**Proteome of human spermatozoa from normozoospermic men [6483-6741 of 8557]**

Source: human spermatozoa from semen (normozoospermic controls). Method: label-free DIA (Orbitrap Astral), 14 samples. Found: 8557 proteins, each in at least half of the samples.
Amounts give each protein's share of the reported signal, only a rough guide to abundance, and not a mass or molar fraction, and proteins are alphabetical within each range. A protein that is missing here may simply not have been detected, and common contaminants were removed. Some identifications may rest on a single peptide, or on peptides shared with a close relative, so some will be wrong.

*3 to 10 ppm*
Lactosylceramide 4-alpha-galactosyltransferase (A4GALT); Multidrug resistance-associated protein 1 (ABCC1); ATP-binding cassette sub-family C member 4 (ABCC4); Alpha/beta hydrolase domain-containing protein 17A (ABHD17A); Adrenocortical dysplasia protein homolog (ACD); Disintegrin and metalloproteinase domain-containing protein 15 (ADAM15); Arf-GAP with GTPase, ANK repeat and PH domain-containing protein 1 (AGAP1); Arf-GAP domain and FG repeat-containing protein 2 (AGFG2); Apical junction component 1 homolog (AJM1); A-kinase anchor protein 9 (AKAP9); Mitochondrial 10-formyltetrahydrofolate dehydrogenase (ALDH1L2); Alpha-protein kinase 1 (ALPK1); Alpha-methylacyl-CoA racemase (AMACR); S-adenosylmethionine decarboxylase proenzyme (AMD1); Angiomotin-like protein 1 (AMOTL1); Serine/threonine-protein phosphatase 6 regulatory ankyrin repeat subunit C (ANKRD52); Ankyrin repeat domain-containing protein 60 (ANKRD60).
Acidic leucine-rich nuclear phosphoprotein 32 family member E (ANP32E); AP-5 complex subunit mu-1 (AP5M1); Apolipoprotein B receptor (APOBR); RNA helicase aquarius (AQR); ADP-ribosylation factor GTPase-activating protein 2 (ARFGAP2); Rho GTPase-activating protein 4 (ARHGAP4); Rho GTPase-activating protein 5 (ARHGAP5); ADP-ribosylation factor-like protein 15 (ARL15); ADP-ribosylation factor-like protein 9 (ARL9); Phospholipid-transporting ATPase IF (ATP11B); Probable cation-transporting ATPase 13A4 (ATP13A4); ATP synthase mitochondrial F1 complex assembly factor 1 (ATPAF1); Aurora kinase C (AURKC); BH3-interacting domain death agonist (BID); Bridging integrator 3 (BIN3); B box and SPRY domain-containing protein (BSPRY); ADP-ribosyl cyclase/cyclic ADP-ribose hydrolase 2 (BST1).
BTB/POZ domain-containing protein 2 (BTBD2); Uncharacterized protein C17orf107 (C17orf107); Uncharacterized protein C3orf38 (C3orf38); Uncharacterized protein C9orf43 (C9orf43); Voltage-dependent calcium channel gamma-6 subunit (CACNG6); N-acetylneuraminate (7)9-O-acetyltransferase (CASD1); Coiled-coil domain-containing protein 18 (CCDC18); Coiled-coil domain-containing protein 25 (CCDC25); Serine/threonine-protein kinase MRCK alpha (CDC42BPA); Cyclin-dependent kinase 3 (CDK3); Cyclin-dependent kinase 6 (CDK6); Cyclin-dependent kinase inhibitor 3 (CDKN3); Cell adhesion molecule CEACAM1 (CEACAM1); Centrosomal protein of 295 kDa (CEP295); Centrosomal protein of 55 kDa (CEP55); Ceramide synthase 1 (CERS1); Cilia- and flagella-associated protein 144 (CFAP144).
Chondroitin sulfate synthase 2 (CHPF); Cytoskeleton-associated protein 2 (CKAP2); Polyribonucleotide 5'-hydroxyl-kinase Clp1 (CLP1); COX assembly mitochondrial protein 2 homolog (CMC2); CCHC-type zinc finger nucleic acid binding protein (CNBP); Contactin-1 (CNTN1); Catechol O-methyltransferase domain-containing protein 1 (COMTD1); Cysteine-rich motor neuron 1 protein (CRIM1); C-terminal-binding protein 2 (CTBP2); Cullin-9 (CUL9); Uncharacterized protein CXorf51A (CXorf51A/CXorf51B); Diacylglycerol lipase-beta (DAGLB); DALR anticodon-binding domain-containing protein 3 (DALRD3); ATP-dependent RNA helicase DDX24 (DDX24); Protein DENND6A (DENND6A); Diacylglycerol kinase iota (DGKI); Dynein axonemal assembly factor 3 (DNAAF3).
Ephrin-A1 (EFNA1); Eukaryotic translation initiation factor 2-alpha kinase 3 (EIF2AK3); Ectonucleoside triphosphate diphosphohydrolase 3 (ENTPD3); Transcription and mRNA export factor ENY2 (ENY2); EGF domain-specific O-linked N-acetylglucosamine transferase (EOGT); Epithelial cell adhesion molecule (EPCAM); Receptor tyrosine-protein kinase erbB-2 (ERBB2); FAS-associated death domain protein (FADD); Protein FAM118A (FAM118A); Fanconi anemia group M protein (FANCM); F-box only protein 9 (FBXO9); F-BAR domain only protein 2 (FCHO2); Fermitin family homolog 1 (FERMT1); FGFR1 oncogene partner 2 (FGFR1OP2); Peptidyl-prolyl cis-trans isomerase FKBP10 (FKBP10); Peptidyl-prolyl cis-trans isomerase FKBP9 (FKBP9); Secreted frizzled-related protein 3 (FRZB).
Far upstream element-binding protein 3 (FUBP3); RNA-binding protein FUS (FUS); Polypeptide N-acetylgalactosaminyltransferase 1 (GALNT1); Polypeptide N-acetylgalactosaminyltransferase 4 (GALNT4); Ganglioside-induced differentiation-associated protein 2 (GDAP2); ADP-ribosylation factor-binding protein GGA3 (GGA3); Glycosylated lysosomal membrane protein (GLMP); Cytokine-like nuclear factor N-PAC (GLYR1); Golgin subfamily A member 5 (GOLGA5); Glycerol-3-phosphate acyltransferase 2, mitochondrial (GPAT2); Growth factor receptor-bound protein 2 (GRB2); Hemoglobin subunit delta (HBD); Host cell factor 2 (HCFC2); E3 ubiquitin-protein ligase HECW1 (HECW1); Homocysteine-responsive endoplasmic reticulum-resident ubiquitin-like domain member 1 protein (HERPUD1); HLA class II histocompatibility antigen, DM beta chain (HLA-DMB); Heterogeneous nuclear ribonucleoprotein L-like (HNRNPLL).
Protein Hook homolog 2 (HOOK2); Heat shock transcription factor, X-linked member 4 (HSFX4); Hydroxylysine kinase (HYKK); Islet cell autoantigen 1-like protein (ICA1L); Insulin-like growth factor-binding protein 4 (IGFBP4); Interleukin-18 (IL18); Integrin-linked kinase-associated serine/threonine phosphatase 2C (ILKAP); Interferon regulatory factor 5 (IRF5); Interferon-stimulated 20 kDa exonuclease-like 2 (ISG20L2); Inter-alpha-trypsin inhibitor heavy chain H2 (ITIH2); Inter-alpha-trypsin inhibitor heavy chain H4 (ITIH4); Inositol-trisphosphate 3-kinase B (ITPKB); Kalirin (KALRN); Potassium voltage-gated channel subfamily KQT member 1 (KCNQ1); Kinesin-like protein KIF27 (KIF27); Kelch-like protein 41 (KLHL41); Kallikrein-13 (KLK13).
EKC/KEOPS complex subunit LAGE3 (LAGE3); Serine/threonine-protein kinase LATS2 (LATS2); Protein lin-28 homolog A (LIN28A); Leucine-rich repeat-containing protein 20 (LRRC20); Leucine-rich repeat-containing protein 49 (LRRC49); U6 snRNA-associated Sm-like protein LSm4 (LSM4); U6 snRNA-associated Sm-like protein LSm5 (LSM5); Macoilin (MACO1); Repressor of RNA polymerase III transcription MAF1 homolog (MAF1); Melanoma-associated antigen 10 (MAGEA10); Protein mago nashi homolog (MAGOH); Mitogen-activated protein kinase kinase kinase kinase 5 (MAP4K5); MAP7 domain-containing protein 2 (MAP7D2); Mediator of RNA polymerase II transcription subunit 20 (MED20); Multiple epidermal growth factor-like domains protein 9 (MEGF9); Melanotransferrin (MELTF); Methyltransferase-like protein 22 (METTL22).
Lysosomal dipeptide transporter MFSD1 (MFSD1); Uroporphyrinogen-III synthase (Mgu); Misshapen-like kinase 1 (MINK1); DNA mismatch repair protein Mlh1 (MLH1); Motile sperm domain-containing protein 2 (MOSPD2); Large ribosomal subunit protein uL22m (MRPL22); Large ribosomal subunit protein mL38 (MRPL38); Large ribosomal subunit protein uL4m (MRPL4); Membrane-spanning 4-domains subfamily A member 14 (MS4A14); Exosome RNA helicase MTR4 (MTREX); Mucin-15 (MUC15); Myopalladin (MYPN); N-alpha-acetyltransferase 38, NatC auxiliary subunit (NAA38); Nucleosome assembly protein 1-like 5 (NAP1L5); Nuclear distribution protein nudE-like 1 (NDEL1); Protein NEDD1 (NEDD1); Protein kinase C-binding protein NELL1 (NELL1).
Nipped-B-like protein (NIPBL); Cytosolic 5'-nucleotidase 3A (NT5C3A); Protein N-terminal glutamine amidohydrolase (NTAQ1); Ornithine decarboxylase (ODC1); Oxysterol-binding protein-related protein 11 (OSBPL11); Oxysterol-binding protein-related protein 6 (OSBPL6); OTU domain-containing protein 4 (OTUD4); PAN2-PAN3 deadenylation complex catalytic subunit PAN2 (PAN2); Poly(A) polymerase alpha (PAPOLA); Partitioning defective 6 homolog alpha (PARD6A); Phenazine biosynthesis-like domain-containing protein (PBLD); p53 and DNA damage-regulated protein 1 (PDRG1); Peroxisomal membrane protein 11A (PEX11A); Peroxisome biogenesis factor 2 (PEX2); PHD finger protein 1 (PHF1); N-acetylglucosaminyl-phosphatidylinositol de-N-acetylase (PIGL); Tissue-type plasminogen activator (PLAT).
1-phosphatidylinositol 4,5-bisphosphate phosphodiesterase beta-3 (PLCB3); Phospholipase D1 (PLD1); Pleckstrin homology domain-containing family M member 2 (PLEKHM2); Plexin-B2 (PLXNB2); Paraneoplastic antigen Ma6F (PNMA6F); Pinin (PNN); Patatin-like phospholipase domain-containing protein 2 (PNPLA2); Liprin-beta-1 (PPFIBP1); Peptidyl-prolyl cis-trans isomerase E (PPIE); Protein phosphatase inhibitor 2 family member B (PPP1R2B); Prominin-2 (PROM2); Serine protease 23 (PRSS23); Prostate tumor-overexpressed gene 1 protein (PTOV1); Receptor-type tyrosine-protein phosphatase F (PTPRF); Paxillin (PXN); 2-phosphoxylose phosphatase 1 (PXYLP1); Pyrroline-5-carboxylate reductase 1, mitochondrial (PYCR1).
Pyridine nucleotide-disulfide oxidoreductase domain-containing protein 1 (PYROXD1); Ras-related protein Rab-20 (RAB20); Ras-related protein Rab-39B (RAB39B); Rab9 effector protein with kelch motifs (RABEPK); RCC1 and BTB domain-containing protein 2 (RCBTB2); Reticulophagy regulator 3 (RETREG3); RAB6A-GEF complex partner protein 2 (RGP1); Serine/threonine-protein kinase RIO1 (RIOK1); Required for meiotic nuclear division protein 1 homolog (RMND1); E3 ubiquitin-protein ligase RNF216 (RNF216); Sex comb on midleg-like protein 2 (SCML2); Semaphorin-7A (SEMA7A); Serpin B7 (SERPINB7); Adapter SH3BGRL (SH3BGRL); SH3 domain-binding protein 2 (SH3BP2); Proton-coupled zinc antiporter SLC30A5 (SLC30A5); Solute carrier family 35 member E1 (SLC35E1).
Sodium- and chloride-dependent neutral and basic amino acid transporter B(0+) (SLC6A14); Large neutral amino acids transporter small subunit 2 (SLC7A8); Nonsense-mediated mRNA decay factor SMG8 (SMG8); Nonsense-mediated mRNA decay factor SMG9 (SMG9); Small integral membrane protein 22 (SMIM22); Protein-lysine N-methyltransferase SMYD4 (SMYD4); U1 small nuclear ribonucleoprotein 70 kDa (SNRNP70); Snurportin-1 (SNUPN); Sorting nexin-16 (SNX16); Sorting nexin-29 (SNX29); Sperm protein associated with the nucleus on the X chromosome N5 (SPANXN5); SPATS2-like protein (SPATS2L); Cytospin-A (SPECC1L); Serine/arginine-rich splicing factor 6 (SRSF6); Alpha-N-acetyl-neuraminyl-2,3-beta-galactosyl-1,3-N-acetyl-galactosaminide alpha-2,6-sialyltransferase (ST6GALNAC4); Double-stranded RNA-binding protein Staufen homolog 1 (STAU1); Striatin (STRN).
Serine/threonine/tyrosine-interacting protein (STYX); Activated RNA polymerase II transcriptional coactivator p15 (SUB1); Serine/threonine-protein kinase TAO2 (TAOK2); TBC1 domain family member 10B (TBC1D10B); TBC1 domain family member 2A (TBC1D2); TBC1 domain family member 9 (TBC1D9); Trefoil factor 1 (TFF1); THUMP domain-containing protein 1 (THUMPD1); Mitochondrial import inner membrane translocase subunit Tim8 A (TIMM8A); Tight junction protein ZO-3 (TJP3); Toll-like receptor 1 (TLR1); Transmembrane channel-like protein 6 (TMC6); Transmembrane protein 186 (TMEM186); Transmembrane protein 248 (TMEM248); Tripartite motif-containing protein 16 (TRIM16); Thyroid receptor-interacting protein 11 (TRIP11); tRNA-splicing endonuclease subunit Sen15 (TSEN15).
Tetraspanin-15 (TSPAN15); Pre-rRNA-processing protein TSR1 homolog (TSR1); Tetratricopeptide repeat protein 39B (TTC39B); Tetratricopeptide repeat protein 7B (TTC7B); Tubulin monoglycylase TTLL3 (TTLL3); Thioredoxin, mitochondrial (TXN2); Ubiquitin-conjugating enzyme E2 A (UBE2A); Unconventional prefoldin RPB5 interactor 1 (URI1); UV radiation resistance-associated gene protein (UVRAG); Vascular endothelial growth factor B (VEGFB); von Willebrand factor (VWF); WW domain-binding protein 2 (WBP2); WD repeat-containing protein 3 (WDR3); Serine/threonine-protein kinase WNK4 (WNK4); Protein KIBRA (WWC1); Pre-mRNA-splicing factor SYF1 (XAB2); YLP motif-containing protein 1 (YLPM1).
ATP-dependent zinc metalloprotease YME1L1 (YME1L1); YTH domain-containing family protein 3 (YTHDF3); Palmitoyltransferase ZDHHC12 (ZDHHC12); NFX1-type zinc finger-containing protein 1 (ZNFX1).